== Oxa1l, Mitochondrial inner membrane protein OXA1L, Mus musculus ==

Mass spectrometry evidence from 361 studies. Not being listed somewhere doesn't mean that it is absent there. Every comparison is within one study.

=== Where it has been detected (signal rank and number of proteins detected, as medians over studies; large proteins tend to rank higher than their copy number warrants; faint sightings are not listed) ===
• J774A.1 cells: no. 840 of 5900 (1 study)
• kidney tubules: no. 990 of 6100 (2 studies, 900 to 1100)
• cardiomyocytes: no. 1200 of 5800 (2 studies, 710 to 1700)
• immortalized bone marrow-derived macrophages: no. 1400 of 5700 (2 studies, 1100 to 1600)
• BMA3.1A7 cells: no. 1400 of 5500 (1 study)
• primary neurons: no. 1900 of 9200 (1 study)
• brown adipose tissue: no. 1400 of 4700 (8 studies, middle half 1200 to 1700)
• Neuro-2a cells: no. 1700 of 6900 (3 studies, 1200 to 2500)
• small intestine epithelium: no. 1400 of 4900 (1 study)
• cardiac outflow tract: no. 1600 of 6200 (1 study)
• MEF cells: no. 1500 of 5100 (1 study)
• intestinal epithelial cells: no. 1800 of 7300 (1 study)
• hematopoietic progenitor cells: no. 1700 of 6600 (1 study)
• hepatocytes: no. 1800 of 6600 (3 studies, 1100 to 3800)
• right ventricle: no. 1600 of 4900 (3 studies, 1600 to 1800)
• colon epithelium (Mus musculus with Citrobacter rodentium): no. 1800 of 6300 (1 study)
• heart: no. 1600 of 4500 (22 studies, middle half 1300 to 2100)
• skeletal muscle fibers: no. 1100 of 1800 (1 study)
• heart left ventricle: no. 1700 of 4600 (4 studies, 1400 to 2200)
• N9 microglia: no. 2000 of 6300 (1 study)
• left ventricle: no. 1800 of 4900 (4 studies, 1300 to 1900)
• adipose tissue: no. 2100 of 6500 (1 study)
• cortical neurons: no. 2100 of 6000 (5 studies, 1300 to 2600)
• spinal cord stem cell cultures: no. 2300 of 7700 (1 study)
• left atrium: no. 2000 of 5300 (2 studies, 1700 to 2200)
• muscle-tendon junction: no. 1600 of 3400 (1 study)
• osteoclasts: no. 1600 of 3400 (1 study)
• RAW264.7 cells: no. 2100 of 5700 (2 studies, 1300 to 2800)
• IMG microglial cells: no. 2400 of 7700 (2 studies, 1900 to 3000)
• large intestine: no. 2400 of 7300 (1 study)
• soleus muscle: no. 1900 of 4900 (4 studies, 900 to 2900)
• pancreatic islets: no. 2600 of 8500 (2 studies, 2500 to 2600)
• neural stem cells: no. 2300 of 6500 (2 studies, 2200 to 2400)
• hippocampal neurons: no. 2500 of 7300 (2 studies, 1700 to 3200)
• right atrium: no. 2200 of 5500 (2 studies, 1900 to 2500)
• cortical cultures (Mus musculus with Human alphaherpesvirus 1): no. 1900 of 4100 (1 study)
• MII oocytes: no. 2200 of 5200 (2 studies, 2000 to 2300)
• hepatoma cells: no. 2800 of 8600 (1 study)
• C2C12 cells: no. 2300 of 6100 (2 studies, 2000 to 2700)
• kidney: no. 2300 of 5800 (18 studies, middle half 1800 to 2600)
• pluripotent stem cells: no. 2500 of 7000 (1 study)
• spinal cord macrophages: no. 2800 of 8400 (1 study)
• tenocytes: no. 2400 of 6200 (1 study)
• gonadal adipose tissue: no. 2400 of 6400 (1 study)
• subcutaneous adipose tissue: no. 2900 of 8700 (1 study)
• thymus: no. 2700 of 7900 (2 studies, 2100 to 3400)
• NSC-34 cells: no. 2500 of 6300 (1 study)
• jejunum: no. 2400 of 5400 (3 studies, 2200 to 2400)
• naive CD4+ T cells: no. 2200 of 4500 (1 study)
• blastocyst: no. 2300 of 5200 (2 studies, 2100 to 2600)
• Y1 cells: no. 1900 of 3400 (1 study)
• embryonic stem cells: no. 2400 of 5500 (18 studies, middle half 1800 to 2900)
• bEnd.3 cells: no. 2400 of 5300 (2 studies)
• cortical cultures: no. 2200 of 4200 (1 study)
• MPC3 cells: no. 1700 of 2500 (1 study)
• GT1-7 cells: no. 2200 of 4200 (1 study)
• quadriceps muscle: no. 2300 of 4700 (2 studies, 1400 to 3200)
• blood myeloid cells: no. 2600 of 6000 (1 study)
• pancreas: no. 2900 of 7400 (2 studies, 2900 to 3000)
• stomach: no. 3000 of 7700 (3 studies, 2100 to 3500)
• liver: no. 2500 of 5300 (54 studies, middle half 2200 to 2900)
• marginal zone B cells: no. 2400 of 4900 (1 study)
• splenic marginal zone B cells: no. 2400 of 4900 (1 study)
• intestinal organoids: no. 2500 of 5300 (2 studies, 2400 to 2700)
• gastric epithelial cells: no. 2300 of 4400 (1 study)
• visceral adipose tissue: no. 3300 of 8700 (1 study)
• colon epithelial cells: no. 2900 of 6800 (3 studies, 2700 to 3200)
• CD4+ T cells: no. 3000 of 7200 (4 studies, 2400 to 3600)
• mIMCD3 cells: no. 2600 of 5400 (1 study)
• late 2-cell embryo: no. 2600 of 5200 (2 studies, 2300 to 2900)
• B16-F10 cells: no. 3100 of 7400 (1 study)
• embryonic cerebral cortex: no. 2800 of 6200 (2 studies, 2600 to 3100)
• E0771 cells: no. 2800 of 6000 (1 study)
• astrocytes: no. 3000 of 6800 (2 studies, 2900 to 3200)
• kidney glomerulus: no. 3400 of 8800 (1 study)
• posterior presomitic mesoderm: no. 3200 of 7400 (1 study)
• skeletal muscle: no. 3000 of 6500 (3 studies, 1600 to 3100)
• colon: no. 3300 of 8200 (4 studies, 2400 to 3700)
• Hoxb8 progenitor cells: no. 2500 of 4800 (1 study)
• subcutaneous white adipose tissue: no. 3100 of 7100 (2 studies, 2500 to 3800)
• bone marrow: no. 3200 of 7600 (2 studies, 2200 to 4300)
• tendon: no. 2300 of 3600 (1 study)
• spermatogonia: no. 2900 of 5900 (2 studies, 1600 to 4200)
• fibroblasts: no. 3000 of 6400 (2 studies, 2800 to 3200)
• lymph node T cells: no. 3100 of 7000 (1 study)
• striatum: no. 3300 of 7800 (3 studies, 3000 to 5500)
• BV-2 cells: no. 3000 of 6200 (3 studies, 2300 to 3200)
• activated splenocytes: no. 2700 of 5000 (1 study)
• pancreatic cancer organoids: no. 2700 of 5100 (1 study)
• anterior presomitic mesoderm: no. 3300 of 7500 (1 study)
• MIN6 cells: no. 3500 of 8300 (1 study)
• immortalized macrophages: no. 2300 of 3400 (2 studies, 1300 to 3200)
• spleen: no. 3500 of 8200 (6 studies, 2300 to 5100)
• gonadal white adipocytes: no. 3400 of 7600 (1 study)
• blood progenitor cells: no. 3600 of 8300 (1 study)
• cortico-hippocampal neurons: no. 2400 of 3800 (1 study)
• gastrocnemius muscle: no. 2500 of 4000 (2 studies, 1900 to 3100)
• ovary: no. 3300 of 6900 (2 studies, 3000 to 3600)
• brain: no. 3300 of 6900 (15 studies, middle half 2900 to 4200)
• somites: no. 3400 of 7500 (1 study)
• embryonic fibroblasts: no. 3200 of 6600 (14 studies, middle half 2700 to 3500)
• dorsal root ganglion: no. 3500 of 7900 (3 studies, 3000 to 3600)
• glomerulus: no. 2600 of 4200 (3 studies, 1400 to 2600)
• T cells: no. 3400 of 7400 (1 study)
• epididymal white adipose tissue: no. 3100 of 6200 (3 studies, 2600 to 3400)
• ML-1 cells: no. 3400 of 7100 (1 study)
• Th17 cells: no. 3200 of 6000 (1 study)
• cerebellum: no. 3300 of 6500 (4 studies, 2800 to 3500)
• liver-recruited macrophages: no. 2800 of 4600 (1 study)
• CD8+ T cells: no. 3500 of 7100 (9 studies, middle half 3000 to 4800)
• LLC cells: no. 3100 of 5500 (1 study)
• embryo: no. 3100 of 5400 (2 studies, 2300 to 3900)
• primary myoblasts: no. 3000 of 5000 (2 studies, 2000 to 3900)
• bone marrow monocytes: no. 2700 of 4100 (1 study)
• Ba/F3 cells: no. 3100 of 5300 (2 studies, 2900 to 3200)
• cortical astrocytes: no. 3400 of 6500 (1 study)
• paw skin: no. 3500 of 6900 (2 studies, 3500 to 3600)
• microglia: no. 3400 of 6500 (6 studies, 1800 to 4600)
• cultured microglia: no. 3600 of 7000 (1 study)
• bone marrow-derived macrophages: no. 3400 of 6200 (6 studies, 2100 to 4200)
• hypothalamus: no. 3500 of 6700 (4 studies, 2500 to 4700)
• Paneth cells (Mus musculus with Salmonella enterica): no. 2900 of 4600 (1 study)
• bone marrow inflammatory monocytes: no. 3500 of 6700 (1 study)
• NIH-3T3 cells: no. 3300 of 5700 (5 studies, 2400 to 3800)
• Paneth cells: no. 2900 of 4600 (1 study)
• hippocampus: no. 3400 of 6300 (12 studies, middle half 2800 to 4200)
• retina: no. 3400 of 6100 (3 studies, 3000 to 3400)
• cerebral cortex: no. 3700 of 7000 (3 studies, 2100 to 4600)
• pancreatic epithelial cells: no. 3200 of 5400 (1 study)
• activated B cells: no. 3900 of 7800 (2 studies, 3200 to 4600)
• Pfa1 cells: no. 2800 of 4100 (1 study)
• sciatic nerve: no. 3800 of 7100 (2 studies, 3700 to 3900)
• cytotoxic T cells: no. 3600 of 6600 (3 studies, 3400 to 4300)
• MH22a cells: no. 3600 of 6300 (1 study)
• gastruloids: no. 3300 of 5500 (1 study)
• B16 cells: no. 3400 of 5600 (1 study)
• peritoneal macrophages: no. 3800 of 6800 (1 study)
• pancreatic cancer cells: no. 3800 of 7100 (1 study)
• prefrontal cortex: no. 3600 of 6200 (1 study)
• cortex: no. 3800 of 6700 (1 study)
• calvaria: no. 3100 of 4600 (1 study)
• spermatocytes: no. 3900 of 7000 (1 study)
• forebrain: no. 4100 of 7600 (1 study)
• aorta: no. 3300 of 4800 (1 study)
• lung: no. 4300 of 8200 (4 studies, 3700 to 5300)
• thoracic aorta: no. 4300 of 7900 (1 study)
• femur: no. 3800 of 6200 (1 study)
• muscle stem cells: no. 4000 of 6900 (1 study)
• Hepa 1-6 cells: no. 4300 of 7800 (1 study)
• intestine: no. 4300 of 7800 (2 studies, 3800 to 4800)
• small intestine: no. 4000 of 6900 (1 study)
• brain endothelial cells: no. 4100 of 7200 (1 study)
• neocortex: no. 3500 of 5100 (1 study)
• LM3 cells: no. 3700 of 5800 (1 study)
• pelvis: no. 3900 of 6100 (1 study)
• testis: no. 4500 of 8400 (3 studies, 3300 to 6000)
• preosteoclasts: no. 3700 of 5600 (1 study)
• spinal cord neural stem cells: no. 3600 of 5400 (1 study)
• thalamus: no. 4800 of 8800 (1 study)
• splenic red pulp macrophages: no. 4100 of 6400 (1 study)
• small cell lung cancer cells: no. 3900 of 5700 (1 study)
• glomeruli: no. 5100 of 9700 (1 study)
• cancer-associated fibroblasts: no. 3800 of 5500 (1 study)
• Th2 cells: no. 4400 of 7200 (2 studies, 3900 to 4900)
• embryo head: no. 4500 of 7400 (1 study)
• MutuDC cells: no. 4200 of 6400 (1 study)
• forearm bone: no. 4200 of 6400 (1 study)

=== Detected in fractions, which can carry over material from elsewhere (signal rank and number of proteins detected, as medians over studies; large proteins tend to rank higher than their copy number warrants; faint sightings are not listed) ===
• brown adipocytes, mitochondria: no. 550 of 3200 (1 study)
• embryonic stem cells, nucleus: no. 1100 of 6700 (1 study)
• brown adipose tissue, mitochondria: no. 940 of 4300 (1 study)
• stem cells, chromatin: no. 960 of 4300 (1 study)
• C2C12 cells, nucleus: no. 1100 of 5800 (1 study)
• bone marrow, membranes: no. 1600 of 8500 (1 study)

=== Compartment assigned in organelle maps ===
• mitochondrion: cortical neurons, primary neurons, liver, E14TG2a cells, RAW264.7 cells

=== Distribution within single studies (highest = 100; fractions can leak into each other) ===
• BV-2 cells 100, microglia 33, cultured microglia 28
• heart 100, liver 65, kidney 58, stomach 53, down to lung 25
• fractions of 4T1 cells: motile vesicles 100, blebbisomes 93, 2800 g pellet 32, large extracellular vesicles 10, down to small extracellular vesicles 9

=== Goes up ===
• LPS + IL-4 stimulation vs naive [primary B cells from mouse lymph nodes, activated in culture]: 3.8× (n=3)
• activated vs naive [primary B cells from mouse lymph nodes]: 4.7× (n=3)
• LPS and IL-4 (24 h) vs naive [CD19+ B cells sorted from lymph nodes of adult C57BL/6 mice]: 2.8× (n=3)
• anti-CD40 (40 h) vs naive [B cells purified from lymph nodes of adult C57BL/6 mice]: 2.4× (n=3)
• anti-CD40 + IL-4 (40 h) vs naive [B cells purified from lymph nodes of adult C57BL/6 mice]: 4.4× (n=3)
• anti-IgM (40 h) vs naive [B cells purified from lymph nodes of adult C57BL/6 mice]: 4.7× (n=3)
• anti-IgM + anti-CD40 (40 h) vs naive [B cells purified from lymph nodes of adult C57BL/6 mice]: 4.1× (n=3); this study has 2 more such comparisons
• voluntary wheel running vs sedentary, female mice at ZT16 [biceps femoris muscle of young mice]: 1.9× (n=3)
• cold (6 °C) for 3 days vs thermoneutrality (30 °C) [crude mitochondrial fraction from brown adipose tissue of adult mice]: 1.8× (n=3)
• cold (6 °C) for 7 days vs thermoneutrality (30 °C) [crude mitochondrial fraction from brown adipose tissue of adult mice]: 1.8× (n=3)
• CD3/CD28 activation for 24 h vs non-stimulated, empty vector [primary CD4+ T cells from mice transduced with an empty vector]: 1.6× (n=4)
• CD3/CD28 activation for 48 h vs non-stimulated, empty vector [primary CD4+ T cells from mice transduced with an empty vector]: 1.7× (n=4)
• CYLD-deficient vs wild-type, day 3 of reprogramming [mouse embryonic fibroblasts and early iPSC colonies during reprogramming with Yamanaka factors]: 2× (n=3)
• CYLD-deficient vs wild-type, day 4 of reprogramming [mouse embryonic fibroblasts and early iPSC colonies during reprogramming with Yamanaka factors]: 1.7× (n=3)
• 2i + LIF medium vs serum + LIF medium [46C mouse embryonic stem cells]: 1.6× (n=2)
• COX10 knockout vs wild type [gastrocnemius muscle of adult male mice]: 1.7× (n=3)
• 48 h vs 0 h [mouse embryonic stem cell-derived gastruloids]: 1.5× (n=3)
• 72 h vs 0 h [mouse embryonic stem cell-derived gastruloids]: 1.6× (n=3)
• 96 h vs 0 h [mouse embryonic stem cell-derived gastruloids]: 2.5× (n=3)
• 120 h vs 0 h [mouse embryonic stem cell-derived gastruloids]: 2.2× (n=3)
• Ssbp1 knockout vs control [ultrapure mitochondria isolated from hearts of 17-week-old mice]: 2.1× (n=5)
• Polrmt knockout vs control [Percoll-purified mitochondria from hearts of mice]: 2.3× (n=9)
• Mterf4 knockout vs control [Percoll-purified mitochondria from hearts of mice]: quantified only in Mterf4 KO (n=4)
• Lrpprc knockout vs control [Percoll-purified mitochondria from hearts of mice]: 1.8× (n=3)
• 4 weeks vs 1 week of age [kidney of C57BL/6J mice]: 1.6× (n=10)
• IMT vs vehicle, both on a chow diet [ultrapure mitochondria isolated from liver of adult male C57BL/6N mice on a chow diet]: 1.5× (n=3)
• lanifibranor (30 mg/kg, 21 days) vs vehicle [liver of female Lal-/- (lysosomal acid lipase-deficient) mice]: 2.2× (n=4)
• liver-specific Lonp1 knockout vs wild type [liver of mice]: 1.8× (n=3)
• dTAGV-1 (48 h) vs DMSO [neural stem cells differentiated in culture from mouse embryonic stem cells with a degron-tagged Mettl9]: quantified only in dTAGV-1 (n=5)
• voluntary wheel running vs sedentary, female mice at ZT16 [quadriceps muscle of young mice]: 1.5× (n=3)
• early pachytene vs zygotene spermatocytes [sorted male germ cells from mouse testis]: 1.9× (n=3)
• cold (5 °C) vs thermoneutral (30 °C), 3 weeks [subcutaneous white adipose tissue of male C57BL/6J mice]: 2.9× (n=5)
• Mov10l1 conditional knockout vs littermate control [testes of adult mice]: 1.7× (n=5)

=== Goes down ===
• Lactobacillus reuteri lysate vs untreated, day 8 of differentiation [3T3-L1 adipocytes differentiated in culture]: quantified only in control day 8 (n=4)
• rapamycin vs no rapamycin, both with anti-IgM + anti-CD40 + IL-4 [primary B cells from mouse lymph nodes, activated in culture]: 2.1× (n=3)
• MYCi361 vs untreated, both activated [primary B cells from mouse lymph nodes]: 1.7× (n=3)
• TLR9 ligand added vs none, in wild-type B cells stimulated with anti-IgM and anti-CD40 [splenic CD23+ B cells from mice, purified and stimulated in vitro]: 2× (n=4)
• TLR9 ligand added vs none, in Rock1 knockout B cells stimulated with anti-IgM and anti-CD40 [splenic CD23+ B cells from mice, purified and stimulated in vitro]: 2.1× (n=4)
• FOXK1 overexpression vs empty vector, both activated with CD3/CD28 for 48 h [primary CD4+ T cells from mice transduced with a Foxk1 vector vs primary CD4+ T cells from mice transduced with an empty vector]: 1.7× (n=4)
• Usp30 knockout vs wild type, IL-2 maintained [in vitro activated cytotoxic T lymphocytes from mouse, maintained in IL-2]: 3.8× (n=4)
• Usp30 knockout vs wild type, both restimulated with anti-CD3 for 4.5 h plus cycloheximide [in vitro activated cytotoxic T lymphocytes from mouse, maintained in IL-2]: 3.2× (n=4)
• heterozygous Chchd10 mutant knock-in vs wild type [heart tissue of mice]: 1.8× (n=4)
• Alpk3 W1538X mutant (control AAV9) vs wild type [hearts of adult C57BL/6J mice]: 1.5× (n=5)
• Rbm20 P635L knock-in vs wild type [NP-40 soluble fraction of left ventricles of 14-17 week old mice]: 1.4× (n=6)
• Rbm20 R636Q knock-in vs wild type [NP-40 soluble fraction of left ventricles of 14-17 week old mice]: 1.5× (n=6)
• unilateral ureteral obstruction vs sham operation [kidney of adult mice]: quantified only in Sham (n=5)
• ethanol vs untreated, in wild-type cells [mouse kidney medullary (KM) cells]: quantified only in WT untreated (n=3)
• Apc/Smad4 intestinal cancer cachexia vs wild-type littermates, females [liver of C57BL/6N-background mice]: 1.6× (n=2)
• Apc/Smad4 intestinal cancer cachexia vs wild-type littermates, males [liver of C57BL/6N-background mice]: 1.5× (n=2)
• IgE and IL-4 vs untreated [cultured primary mouse mast cells]: 1.5× (n=4)
• IgE and IL-33 vs untreated [cultured primary mouse mast cells]: 1.5× (n=4)
• IgE, IL-4 and IL-33 vs untreated [cultured primary mouse mast cells]: 2× (n=4)
• postnatal day 5 vs day 2 [oocytes isolated from mouse ovaries]: 1.7× (n=6)
• Pkp2 conditional knockout vs control [right ventricle of mice]: 1.4× (n=5)
• zygotene vs leptotene spermatocytes [sorted male germ cells from mouse testis]: 2.5× (n=3)

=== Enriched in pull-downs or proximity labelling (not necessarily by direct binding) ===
• Twinkle-K320E-APEX2 vs empty vector [APEX2 proximity-labelling streptavidin pull-downs from mouse C2C12 myoblasts]: quantified only in K320E-APEX2 (n=3)
• β17-mCherry pull-down vs mCherry alone [anti-mCherry immunoprecipitates from lentivirally transduced primary cortical neurons of mouse embryos cultured in vitro]: quantified only in β17 bait (n=4)
• photocatalyst CAT-S labeling vs no-catalyst control [streptavidin pull-downs of mitochondrial proximity-labeled proteins from dissociated kidney cells of healthy C57BL/6 mice]: 3.3× (n=3)

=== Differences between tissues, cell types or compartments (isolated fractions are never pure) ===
• MoVes vs small EVs [extracellular vesicles from mouse 4T1 breast cancer cells]: 12× higher (n=3)
• MoVes vs large EVs [extracellular vesicles from mouse 4T1 breast cancer cells]: 8.3× higher (n=3)
• villi vs crypts, both pair-fed [Mus musculus]: 1.6× lower (n=7)
• kidney vs brain [Mus musculus]: 1.7× higher (n=2)
• liver vs brain [Mus musculus]: 1.5× higher (n=2)
• right atrium vs right ventricle [heart tissue of mice]: 2.1× lower (n=3)